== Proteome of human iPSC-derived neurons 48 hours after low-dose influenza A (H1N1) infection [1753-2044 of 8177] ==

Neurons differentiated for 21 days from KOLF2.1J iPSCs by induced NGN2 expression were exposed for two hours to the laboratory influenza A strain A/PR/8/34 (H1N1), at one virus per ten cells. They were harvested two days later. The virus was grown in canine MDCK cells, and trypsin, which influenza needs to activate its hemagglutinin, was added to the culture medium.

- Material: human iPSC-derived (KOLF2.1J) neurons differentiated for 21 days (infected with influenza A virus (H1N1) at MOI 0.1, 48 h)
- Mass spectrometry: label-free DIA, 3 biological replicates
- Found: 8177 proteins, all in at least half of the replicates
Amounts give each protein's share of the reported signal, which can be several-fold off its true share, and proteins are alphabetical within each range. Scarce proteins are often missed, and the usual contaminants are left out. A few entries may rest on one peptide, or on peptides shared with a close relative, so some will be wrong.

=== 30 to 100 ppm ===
Symbol	Protein id	Name	Matched species
ABCE1	P61221	ATP-binding cassette sub-family E member 1	Homo sapiens
ABLIM1	O14639	Actin-binding LIM protein 1	Homo sapiens
ACOT1/ACOT2	Q86TX2	Acyl-coenzyme A thioesterase 1	Homo sapiens
ACSS2	Q9NR19	Acetyl-coenzyme A synthetase, cytoplasmic	Homo sapiens
ADD3	Q9UEY8	Gamma-adducin	Homo sapiens
ADGRG1	Q9Y653	Adhesion G-protein coupled receptor G1	Homo sapiens
ADK	P55263	Adenosine kinase	Homo sapiens
ADSL	P30566	Adenylosuccinate lyase	Homo sapiens
AGAP3	Q96P47	Arf-GAP with GTPase, ANK repeat and PH domain-containing protein 3	Homo sapiens
AGFG1	P52594	Arf-GAP domain and FG repeat-containing protein 1	Homo sapiens
AGL	P35573	Glycogen debranching enzyme	Homo sapiens
AGPAT4	Q9NRZ5	1-acyl-sn-glycerol-3-phosphate acyltransferase delta	Homo sapiens
AKT1	P31749	RAC-alpha serine/threonine-protein kinase	Homo sapiens
ANKMY2	Q8IV38	Ankyrin repeat and MYND domain-containing protein 2	Homo sapiens
ANP32E	Q9BTT0	Acidic leucine-rich nuclear phosphoprotein 32 family member E	Homo sapiens
APOOL	Q6UXV4	MICOS complex subunit MIC27	Homo sapiens
ARFGAP2	Q8N6H7	ADP-ribosylation factor GTPase-activating protein 2	Homo sapiens
ARG2	P78540	Arginase-2, mitochondrial	Homo sapiens
ARL2	P36404	ADP-ribosylation factor-like protein 2	Homo sapiens
ARMC10	Q8N2F6	Armadillo repeat-containing protein 10	Homo sapiens
ARMC6	Q6NXE6	Armadillo repeat-containing protein 6	Homo sapiens
ARPP19	P56211	cAMP-regulated phosphoprotein 19	Homo sapiens
ARR3	P36575	Arrestin-C	Homo sapiens
ATL2	Q8NHH9	Atlastin-2	Homo sapiens
ATP2B4	P23634	Plasma membrane calcium-transporting ATPase 4	Homo sapiens
ATXN2L	Q8WWM7	Ataxin-2-like protein	Homo sapiens
BAG6	P46379	Large proline-rich protein BAG6	Homo sapiens
BCL7B/BCL7C/BCL7A	Q9BQE9	B-cell CLL/lymphoma 7 protein family member B	Homo sapiens
BCS1L	Q9Y276	Mitochondrial chaperone BCS1	Homo sapiens
BMP2K/AAK1	Q9NSY1	BMP-2-inducible protein kinase	Homo sapiens
BRAF	P15056	Serine/threonine-protein kinase B-raf	Homo sapiens
C11orf68	Q9H3H3	UPF0696 protein C11orf68	Homo sapiens
C8orf82	Q6P1X6	UPF0598 protein C8orf82	Homo sapiens
CACNB1/CACNB4	Q02641	Voltage-dependent L-type calcium channel subunit beta-1	Homo sapiens
CACNB3	P54284	Voltage-dependent L-type calcium channel subunit beta-3	Homo sapiens
CAMK2A	Q9UQM7	Calcium/calmodulin-dependent protein kinase type II subunit alpha	Homo sapiens
CBL	P22681	E3 ubiquitin-protein ligase CBL	Homo sapiens
CBLB	Q13191	E3 ubiquitin-protein ligase CBL-B	Homo sapiens
CBS	P35520	Cystathionine beta-synthase	Homo sapiens
CELF3/CELF4	Q5SZQ8	CUGBP Elav-like family member 3	Homo sapiens
CEPT1	Q9Y6K0	Choline/ethanolaminephosphotransferase 1	Homo sapiens
CFAP20	Q9Y6A4	Cilia- and flagella-associated protein 20	Homo sapiens
CHAT	P28329	Choline O-acetyltransferase	Homo sapiens
CHCHD3	Q9NX63	MICOS complex subunit MIC19	Homo sapiens
CHD2	O14647	Chromodomain-helicase-DNA-binding protein 2	Homo sapiens
CHMP1A	Q9HD42	Charged multivesicular body protein 1a	Homo sapiens
CHMP5	Q9NZZ3	Charged multivesicular body protein 5	Homo sapiens
CIAO1	O76071	Probable cytosolic iron-sulfur protein assembly protein CIAO1	Homo sapiens
CLCN6	P51797	H(+)/Cl(-) exchange transporter 6	Homo sapiens
CNOT1	A5YKK6	CCR4-NOT transcription complex subunit 1	Homo sapiens
COPG1	Q9Y678	Coatomer subunit gamma-1	Homo sapiens
COX6B1	P14854	Cytochrome c oxidase subunit 6B1	Homo sapiens
COX7C	P15954	Cytochrome c oxidase subunit 7C, mitochondrial	Homo sapiens
CPT2	P23786	Carnitine O-palmitoyltransferase 2, mitochondrial	Homo sapiens
CSNK1E	P49674	Casein kinase I isoform epsilon	Homo sapiens
CUL1	Q13616	Cullin-1	Homo sapiens
CYGB	Q8WWM9	Cytoglobin	Homo sapiens
DCAF7	P61962	DDB1- and CUL4-associated factor 7	Homo sapiens
DHX36	Q9H2U1	ATP-dependent DNA/RNA helicase DHX36	Homo sapiens
DIS3L2	Q8IYB7	DIS3-like exonuclease 2	Homo sapiens
DLG4	P78352	Disks large homolog 4	Homo sapiens
DMTN	Q08495	Dematin	Homo sapiens
DNAJB6/DNAJB7/DNAJB3	O75190	DnaJ homolog subfamily B member 6	Homo sapiens
DNAJC8	O75937	DnaJ homolog subfamily C member 8	Homo sapiens
DOCK7	Q96N67	Dedicator of cytokinesis protein 7	Homo sapiens
DTX3	Q8N9I9	Probable E3 ubiquitin-protein ligase DTX3	Homo sapiens
DTYMK	P23919	Thymidylate kinase	Homo sapiens
DUT	P33316	Deoxyuridine 5'-triphosphate nucleotidohydrolase, mitochondrial	Homo sapiens
DYNC1I1	O14576	Cytoplasmic dynein 1 intermediate chain 1	Homo sapiens
ECPAS	Q5VYK3	Proteasome adapter and scaffold protein ECM29	Homo sapiens
EI24	O14681	Etoposide-induced protein 2.4 homolog	Homo sapiens
EIF2B4	Q9UI10	Translation initiation factor eIF2B subunit delta	Homo sapiens
EIF5B	O60841	Eukaryotic translation initiation factor 5B	Homo sapiens
EML1	O00423	Echinoderm microtubule-associated protein-like 1	Homo sapiens
ETHE1	O95571	Persulfide dioxygenase ETHE1, mitochondrial	Homo sapiens
EXOC5	O00471	Exocyst complex component 5	Homo sapiens
EXOC7	Q9UPT5	Exocyst complex component 7	Homo sapiens
FAF1	Q9UNN5	FAS-associated factor 1	Homo sapiens
FAM169A	Q9Y6X4	Soluble lamin-associated protein of 75 kDa	Homo sapiens
FBXO41	Q8TF61	F-box only protein 41	Homo sapiens
FHL1	Q13642	Four and a half LIM domains protein 1	Homo sapiens
FKBP8	Q14318	Peptidyl-prolyl cis-trans isomerase FKBP8	Homo sapiens
FLAD1	Q8NFF5	FAD synthase	Homo sapiens
FLNA	P21333	Filamin-A	Homo sapiens
FNTA	P49354	Protein farnesyltransferase/geranylgeranyltransferase type-1 subunit alpha	Homo sapiens
FRK	P42685	Tyrosine-protein kinase FRK	Homo sapiens
FSD1L	Q9BXM9	FSD1-like protein	Homo sapiens
FTO	Q9C0B1	Alpha-ketoglutarate-dependent dioxygenase FTO	Homo sapiens
GADD45GIP1	Q8TAE8	Large ribosomal subunit protein mL64	Homo sapiens
GET4	Q7L5D6	Golgi to ER traffic protein 4 homolog	Homo sapiens
GFM1	Q96RP9	Elongation factor G, mitochondrial	Homo sapiens
GGCT	O75223	Gamma-glutamylcyclotransferase	Homo sapiens
GHITM	Q9H3K2	Growth hormone-inducible transmembrane protein	Homo sapiens
GIT1	Q9Y2X7	ARF GTPase-activating protein GIT1	Homo sapiens
GMDS	O60547	GDP-mannose 4,6 dehydratase	Homo sapiens
GNS	P15586	N-acetylglucosamine-6-sulfatase	Homo sapiens
GRIP1	Q9Y3R0	Glutamate receptor-interacting protein 1	Homo sapiens
GRK5	P34947	G protein-coupled receptor kinase 5	Homo sapiens
HDLBP	Q00341	Vigilin	Homo sapiens
HMGB2	P26583	High mobility group protein B2	Homo sapiens
HMOX2	P30519	Heme oxygenase 2	Homo sapiens
IGLON5	A6NGN9	IgLON family member 5	Homo sapiens
ILVBL	A1L0T0	2-hydroxyacyl-CoA lyase 2	Homo sapiens
INPP1	P49441	Inositol polyphosphate 1-phosphatase	Homo sapiens
IPO4	Q8TEX9	Importin-4	Homo sapiens
ITSN1	Q15811	Intersectin-1	Homo sapiens
IVD	P26440	Isovaleryl-CoA dehydrogenase, mitochondrial	Homo sapiens
JUP	P14923	Junction plakoglobin	Homo sapiens
KIF3B	O15066	Kinesin-like protein KIF3B	Homo sapiens
KTN1	Q86UP2	Kinectin	Homo sapiens
LAMTOR2	Q9Y2Q5	Ragulator complex protein LAMTOR2	Homo sapiens
LARS2	Q15031	Leucine--tRNA ligase, mitochondrial	Homo sapiens
LLGL1	Q15334	Lethal(2) giant larvae protein homolog 1	Homo sapiens
LSM12	Q3MHD2	Protein LSM12	Homo sapiens
LSM14B	Q9BX40	Protein LSM14 homolog B	Homo sapiens
LSM2	Q9Y333	U6 snRNA-associated Sm-like protein LSm2	Homo sapiens
LUC7L	Q9NQ29	Putative RNA-binding protein Luc7-like 1	Homo sapiens
MADD	Q8WXG6	MAP kinase-activating death domain protein	Homo sapiens
MAOA	P21397	Amine oxidase [flavin-containing] A	Homo sapiens
MAPK8IP3	Q9UPT6	C-Jun-amino-terminal kinase-interacting protein 3	Homo sapiens
MARK3	P27448	MAP/microtubule affinity-regulating kinase 3	Homo sapiens
MBLAC2	Q68D91	Acyl-coenzyme A thioesterase MBLAC2	Homo sapiens
MECP2	P51608	Methyl-CpG-binding protein 2	Homo sapiens
MLEC	Q14165	Malectin	Homo sapiens
MOB4	Q9Y3A3	MOB-like protein phocein	Homo sapiens
MRPL1	Q9BYD6	Large ribosomal subunit protein uL1m	Homo sapiens
MRPL11	Q9Y3B7	Large ribosomal subunit protein uL11m	Homo sapiens
MRPL17	Q9NRX2	Large ribosomal subunit protein bL17m	Homo sapiens
MRPL19	P49406	Large ribosomal subunit protein bL19m	Homo sapiens
MRPL22	Q9NWU5	Large ribosomal subunit protein uL22m	Homo sapiens
MRPL24	Q96A35	Large ribosomal subunit protein uL24m	Homo sapiens
MRPL37	Q9BZE1	Large ribosomal subunit protein mL37	Homo sapiens
MRPL39	Q9NYK5	Large ribosomal subunit protein mL39	Homo sapiens
MRPL40	Q9NQ50	Large ribosomal subunit protein mL40	Homo sapiens
MRPL47	Q9HD33	Large ribosomal subunit protein uL29m	Homo sapiens
MRPS17	Q9Y2R5	Small ribosomal subunit protein uS17m	Homo sapiens
MRPS22	P82650	Small ribosomal subunit protein mS22	Homo sapiens
MRPS28	Q9Y2Q9	Small ribosomal subunit protein bS1m	Homo sapiens
MRPS34	P82930	Small ribosomal subunit protein mS34	Homo sapiens
MRPS5	P82675	Small ribosomal subunit protein uS5m	Homo sapiens
MRPS9	P82933	Small ribosomal subunit protein uS9m	Homo sapiens
MSH2	P43246	DNA mismatch repair protein Msh2	Homo sapiens
MSI1	O43347	RNA-binding protein Musashi homolog 1	Homo sapiens
MSI2	Q96DH6	RNA-binding protein Musashi homolog 2	Homo sapiens
MSMO1	Q15800	Methylsterol monooxygenase 1	Homo sapiens
MTFR1L	Q9H019	Mitochondrial fission regulator 1-like	Homo sapiens
MTMR2	Q13614	Phosphatidylinositol-3,5-bisphosphate 3-phosphatase MTMR2	Homo sapiens
MYDGF	Q969H8	Myeloid-derived growth factor	Homo sapiens
MYL6	P60660	Myosin light polypeptide 6	Homo sapiens
NASP	P49321	Nuclear autoantigenic sperm protein	Homo sapiens
NCALD	P61601	Neurocalcin-delta	Homo sapiens
NCK2	O43639	Cytoplasmic protein NCK2	Homo sapiens
NDRG3	Q9UGV2	Protein NDRG3	Homo sapiens
NDUFA5	Q16718	NADH dehydrogenase [ubiquinone] 1 alpha subcomplex subunit 5	Homo sapiens
NDUFB4	O95168	NADH dehydrogenase [ubiquinone] 1 beta subcomplex subunit 4	Homo sapiens
NDUFB5	O43674	NADH dehydrogenase [ubiquinone] 1 beta subcomplex subunit 5, mitochondrial	Homo sapiens
NDUFB9	Q9Y6M9	NADH dehydrogenase [ubiquinone] 1 beta subcomplex subunit 9	Homo sapiens
NHLRC2	Q8NBF2	NHL repeat-containing protein 2	Homo sapiens
NIT2	Q9NQR4	Omega-amidase NIT2	Homo sapiens
NME3	Q13232	Nucleoside diphosphate kinase 3	Homo sapiens
NRDC	O43847	Nardilysin	Homo sapiens
NUBP1	P53384	Cytosolic Fe-S cluster assembly factor NUBP1	Homo sapiens
NUDCD1	Q96RS6	NudC domain-containing protein 1	Homo sapiens
NUDT5	Q9UKK9	ADP-sugar pyrophosphatase	Homo sapiens
NUMBL	Q9Y6R0	Numb-like protein	Homo sapiens
NUP93	Q8N1F7	Nuclear pore complex protein Nup93	Homo sapiens
PANX1	Q96RD7	Pannexin-1	Homo sapiens
PB2	P0DOG6	PB2-S1	Influenza A virus
PDE12	Q6L8Q7	2',5'-phosphodiesterase 12	Homo sapiens
PEX11B	O96011	Peroxisomal membrane protein 11B	Homo sapiens
PGM1	P36871	Phosphoglucomutase-1	Homo sapiens
PGP	A6NDG6	Glycerol-3-phosphate phosphatase	Homo sapiens
PHF5A	Q7RTV0	PHD finger-like domain-containing protein 5A	Homo sapiens
PICALM	Q13492	Phosphatidylinositol-binding clathrin assembly protein	Homo sapiens
PIGS	Q96S52	GPI-anchor transamidase component PIGS	Homo sapiens
PIP5K1C	O60331	Phosphatidylinositol 4-phosphate 5-kinase type-1 gamma	Homo sapiens
PLXNA2	O75051	Plexin-A2	Homo sapiens
PMPCA	Q10713	Mitochondrial-processing peptidase subunit alpha	Homo sapiens
PMPCB	O75439	Mitochondrial-processing peptidase subunit beta	Homo sapiens
PNPO	Q9NVS9	Pyridoxine-5'-phosphate oxidase	Homo sapiens
POLDIP2	Q9Y2S7	Polymerase delta-interacting protein 2	Homo sapiens
PPCS	Q9HAB8	Phosphopantothenate--cysteine ligase	Homo sapiens
PPM1G	O15355	Protein phosphatase 1G	Homo sapiens
PPOX	P50336	Protoporphyrinogen oxidase	Homo sapiens
PPP1R21	Q6ZMI0	Protein phosphatase 1 regulatory subunit 21	Homo sapiens
PPP1R9B	Q96SB3	Neurabin-2	Homo sapiens
PPP2R2D	Q66LE6	Serine/threonine-protein phosphatase 2A 55 kDa regulatory subunit B delta isoform	Homo sapiens
PPT1	P50897	Palmitoyl-protein thioesterase 1	Homo sapiens
PRKCD	Q05655	Protein kinase C delta type	Homo sapiens
PRNP	P04156	Major prion protein	Homo sapiens
PRPF40A	O75400	Pre-mRNA-processing factor 40 homolog A	Homo sapiens
PRPF6	O94906	Pre-mRNA-processing factor 6	Homo sapiens
PRUNE1	Q86TP1	Exopolyphosphatase PRUNE1	Homo sapiens
PSME3	P61289	Proteasome activator complex subunit 3	Homo sapiens
PTDSS1	P48651	Phosphatidylserine synthase 1	Homo sapiens
PTGES2	Q9H7Z7	Prostaglandin E synthase 2	Homo sapiens
PTMS	P20962	Parathymosin	Homo sapiens
PTPN11	Q06124	Tyrosine-protein phosphatase non-receptor type 11	Homo sapiens
Q8JR21	Q8JR21	Nucleoprotein	Influenza A virus
RAB3GAP1	Q15042	Rab3 GTPase-activating protein catalytic subunit	Homo sapiens
RAB9A/RAB9B	P51151	Ras-related protein Rab-9A	Homo sapiens
RABGGTB	P53611	Geranylgeranyl transferase type-2 subunit beta	Homo sapiens
RAE1	P78406	mRNA export factor RAE1	Homo sapiens
RALGAPB	Q86X10	Ral GTPase-activating protein subunit beta	Homo sapiens
RANGAP1	P46060	Ran GTPase-activating protein 1	Homo sapiens
RAP1A	P62834	Ras-related protein Rap-1A	Homo sapiens
RAP2A	P10114	Ras-related protein Rap-2a	Homo sapiens
RASA1	P20936	Ras GTPase-activating protein 1	Homo sapiens
RBM12	Q9NTZ6	RNA-binding protein 12	Homo sapiens
RBM3	P98179	RNA-binding protein 3	Homo sapiens
RCC2	Q9P258	Protein RCC2	Homo sapiens
RELCH	Q9P260	RAB11-binding protein RELCH	Homo sapiens
RER1	O15258	Protein RER1	Homo sapiens
RETREG3	Q86VR2	Reticulophagy regulator 3	Homo sapiens
RHOC	P08134	Rho-related GTP-binding protein RhoC	Homo sapiens
RNF7	Q9UBF6	RING-box protein 2	Homo sapiens
RNPEP	Q9H4A4	Aminopeptidase B	Homo sapiens
ROBO1	Q9Y6N7	Roundabout homolog 1	Homo sapiens
ROBO2	Q9HCK4	Roundabout homolog 2	Homo sapiens
RSL1D1	O76021	Ribosomal L1 domain-containing protein 1	Homo sapiens
RUNDC3A	Q59EK9	RUN domain-containing protein 3A	Homo sapiens
SBF1	O95248	Myotubularin-related protein 5	Homo sapiens
SCARB2	Q14108	Lysosome membrane protein 2	Homo sapiens
SCFD1	Q8WVM8	Sec1 family domain-containing protein 1	Homo sapiens
SEC61A2/SEC61A1	Q9H9S3	Protein transport protein Sec61 subunit alpha isoform 2	Homo sapiens
SEC61B	P60468	Protein transport protein Sec61 subunit beta	Homo sapiens
SELENOH	Q8IZQ5	Selenoprotein H	Homo sapiens
SEMA4D	Q92854	Semaphorin-4D	Homo sapiens
SF3A2	Q15428	Splicing factor 3A subunit 2	Homo sapiens
SF3B6	Q9Y3B4	Splicing factor 3B subunit 6	Homo sapiens
SFN	P31947	14-3-3 protein sigma	Homo sapiens
SGIP1	Q9BQI5	SH3-containing GRB2-like protein 3-interacting protein 1	Homo sapiens
SGTA	O43765	Small glutamine-rich tetratricopeptide repeat-containing protein alpha	Homo sapiens
SH3GLB2	Q9NR46	Endophilin-B2	Homo sapiens
SLC12A2	P55011	Solute carrier family 12 member 2	Homo sapiens
SLC1A2	P43004	Excitatory amino acid transporter 2	Homo sapiens
SLC27A4	Q6P1M0	Long-chain fatty acid transport protein 4	Homo sapiens
SLC4A8	Q2Y0W8	Electroneutral sodium bicarbonate exchanger 1	Homo sapiens
SLC5A6	Q9Y289	Sodium-dependent multivitamin transporter	Homo sapiens
SLC7A1	P30825	High affinity cationic amino acid transporter 1	Homo sapiens
SLIRP	Q9GZT3	SRA stem-loop-interacting RNA-binding protein, mitochondrial	Homo sapiens
SMAD1/SMAD9	Q15797	Mothers against decapentaplegic homolog 1	Homo sapiens
SMYD3	Q9H7B4	Histone-lysine N-methyltransferase SMYD3	Homo sapiens
SNX18	Q96RF0	Sorting nexin-18	Homo sapiens
SNX27	Q96L92	Sorting nexin-27	Homo sapiens
SPECC1L	Q69YQ0	Cytospin-A	Homo sapiens
SPRYD4	Q8WW59	SPRY domain-containing protein 4	Homo sapiens
SRGAP3	O43295	SLIT-ROBO Rho GTPase-activating protein 3	Homo sapiens
SRP54	P61011	Signal recognition particle subunit SRP54	Homo sapiens
SRP72	O76094	Signal recognition particle subunit SRP72	Homo sapiens
SRR	Q9GZT4	Serine racemase	Homo sapiens
STAU1	O95793	Double-stranded RNA-binding protein Staufen homolog 1	Homo sapiens
STK3/STK4	Q13188	Serine/threonine-protein kinase 3	Homo sapiens
STK39	Q9UEW8	STE20/SPS1-related proline-alanine-rich protein kinase	Homo sapiens
STRN3	Q13033	Striatin-3	Homo sapiens
STRN4	Q9NRL3	Striatin-4	Homo sapiens
STUB1	Q9UNE7	E3 ubiquitin-protein ligase CHIP	Homo sapiens
STX1A	Q16623	Syntaxin-1A	Homo sapiens
STX7	O15400	Syntaxin-7	Homo sapiens
SULT4A1	Q9BR01	Sulfotransferase 4A1	Homo sapiens
TACC2	O95359	Transforming acidic coiled-coil-containing protein 2	Homo sapiens
TBCC	Q15814	Tubulin-specific chaperone C	Homo sapiens
TCEA1/TCEA2	P23193	Transcription elongation factor A protein 1	Homo sapiens
THAP5	Q7Z6K1	THAP domain-containing protein 5	Homo sapiens
THOC3	Q96J01	THO complex subunit 3	Homo sapiens
THYN1	Q9P016	Thymocyte nuclear protein 1	Homo sapiens
TM9SF4	Q92544	Transmembrane 9 superfamily member 4	Homo sapiens
TMCO1	Q9UM00	Calcium load-activated calcium channel	Homo sapiens
TMED5	Q9Y3A6	Transmembrane emp24 domain-containing protein 5	Homo sapiens
TMED8	Q6PL24	Protein TMED8	Homo sapiens
TMEM63B	Q5T3F8	Mechanosensitive cation channel TMEM63B	Homo sapiens
TMOD1	P28289	Tropomodulin-1	Homo sapiens
TNPO3	Q9Y5L0	Transportin-3	Homo sapiens
TRAPPC4	Q9Y296	Trafficking protein particle complex subunit 4	Homo sapiens
TRIM46	Q7Z4K8	Tripartite motif-containing protein 46	Homo sapiens
TUBB8	Q3ZCM7	Tubulin beta-8 chain	Homo sapiens
UBE2Q1	Q7Z7E8	Ubiquitin-conjugating enzyme E2 Q1	Homo sapiens
UBLCP1	Q8WVY7	Ubiquitin-like domain-containing CTD phosphatase 1	Homo sapiens
UCHL5	Q9Y5K5	Ubiquitin carboxyl-terminal hydrolase isozyme L5	Homo sapiens
UMPS	P11172	Uridine 5'-monophosphate synthase	Homo sapiens
UNC119B/UNC119	A6NIH7	Protein unc-119 homolog B	Homo sapiens
USP10	Q14694	Ubiquitin carboxyl-terminal hydrolase 10	Homo sapiens
VANGL2	Q9ULK5	Vang-like protein 2	Homo sapiens
VIPAS39	Q9H9C1	Spermatogenesis-defective protein 39 homolog	Homo sapiens
VPS11	Q9H270	Vacuolar protein sorting-associated protein 11 homolog	Homo sapiens
VPS33A	Q96AX1	Vacuolar protein sorting-associated protein 33A	Homo sapiens
VPS36	Q86VN1	Vacuolar protein-sorting-associated protein 36	Homo sapiens
VPS4B	O75351	Vacuolar protein sorting-associated protein 4B	Homo sapiens
WDR18	Q9BV38	WD repeat-containing protein 18	Homo sapiens
WNK2	Q9Y3S1	Serine/threonine-protein kinase WNK2	Homo sapiens
XPO5	Q9HAV4	Exportin-5	Homo sapiens
XPR1	Q9UBH6	Solute carrier family 53 member 1	Homo sapiens